== nme2b.2 (Nucleoside diphosphate kinase), Danio rerio ==

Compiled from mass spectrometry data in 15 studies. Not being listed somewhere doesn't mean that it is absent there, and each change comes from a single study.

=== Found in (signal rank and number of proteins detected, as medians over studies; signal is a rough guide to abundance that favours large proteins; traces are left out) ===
• larval trunk — no. 60 of 5700 (1 study)
• liver — no. 46 of 3000 (2 studies, 32 to 61)
• heart — no. 35 of 1200 (1 study)
• testis — no. 38 of 1100 (1 study)
• heart atrium — no. 56 of 830 (1 study)
• embryo — no. 70 of 1000 (2 studies, 62 to 77)
• endothelial cells — no. 110 of 2000 (1 study)
• eye — no. 130 of 1700 (2 studies, 110 to 150)
• larva — no. 120 of 1300 (1 study)
• heart ventricle — no. 80 of 440 (1 study)
• medulla oblongata — no. 140 of 580 (1 study)
• sperm — no. 460 of 4700 (1 study)
• tectum and habenula — no. 400 of 720 (1 study)
• telencephalon — no. 450 of 700 (1 study)

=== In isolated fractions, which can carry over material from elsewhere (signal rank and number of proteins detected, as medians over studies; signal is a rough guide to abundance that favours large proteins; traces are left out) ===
• skeletal muscle, mitochondria — no. 26 of 1100 (1 study)

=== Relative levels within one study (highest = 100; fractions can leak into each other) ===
• fractions of heart ventricle: whole 100, half-decellularized extracellular matrix 23, decellularized extracellular matrix 13

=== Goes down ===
• eif2b3 knockout vs wild type, in deyolked whole zebrafish larvae: 1.3x (n=3)